# IGKV2D-24 – Probable non-functional immunoglobulin kappa variable 2D-24 in Homo sapiens [A0A075B6R9]

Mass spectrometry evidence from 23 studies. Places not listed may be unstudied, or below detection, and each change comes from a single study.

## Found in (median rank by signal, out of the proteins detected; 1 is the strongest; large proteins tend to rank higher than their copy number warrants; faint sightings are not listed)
- feces; no. 160 of 610 (1 study)
- stool; no. 170 of 370 (1 study)
- aqueous humor; no. 270 of 740 (2 studies, 180 to 360)
- feces (microbial community with Homo sapiens); no. 600 of 3000 (1 study)
- tear fluid; no. 590 of 2900 (2 studies, 80 to 1100)
- kidney perfusate; no. 210 of 310 (1 study)
- bronchoalveolar lavage fluid; no. 830 of 2800 (2 studies, 170 to 1500)
- wound fluid; no. 440 of 750 (1 study)
- mitral valve; no. 450 of 780 (1 study)
- sonicate fluid; no. 900 of 2700 (1 study)
- urine; no. 620 of 1300 (2 studies, 500 to 750)
- uterine fluid; no. 880 of 2400 (1 study)
- pancreatic stroma; no. 1500 of 5300 (1 study)
- carotid atherosclerotic plaque; no. 1800 of 4400 (1 study)
- head and neck squamous cell carcinoma tumor; no. 2700 of 9200 (1 study)
- kidney cortex; no. 2700 of 6200 (1 study)
- liver; no. 2900 of 5900 (2 studies, 2300 to 3500)
- exocrine pancreas parenchyma; no. 3100 of 5900 (1 study)

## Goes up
- urine of adult people; CKD stage 5 vs healthy controls: 3-fold (n=6)

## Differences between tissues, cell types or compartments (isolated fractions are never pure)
- Homo sapiens; subacromial bursa vs supraspinatus tendon: 2.3-fold lower (n=7)